PYL10 (Abscisic acid receptor PYL10), Oryza sativa

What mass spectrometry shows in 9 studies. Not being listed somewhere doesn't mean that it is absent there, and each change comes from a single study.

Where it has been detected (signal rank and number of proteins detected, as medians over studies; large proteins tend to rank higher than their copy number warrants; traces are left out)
cultured cells [rank 380 of 1900 (1 study)]
seed [rank 850 of 6000 (1 study)]
shoot (Oryza sativa with Rhizoctonia solani) [rank 1200 of 4300 (1 study)]
shoot [rank 1300 of 4300 (1 study)]
leaf [rank 2200 of 6800 (6 studies, 560 to 5900)]
leaf (Oryza sativa with Magnaporthe oryzae) [rank 1300 of 2300 (1 study)]
seedling [rank 2400 of 4200 (1 study)]

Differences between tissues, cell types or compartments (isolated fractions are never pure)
seed vs leaf — Oryza sativa — 2.7× higher (n=3)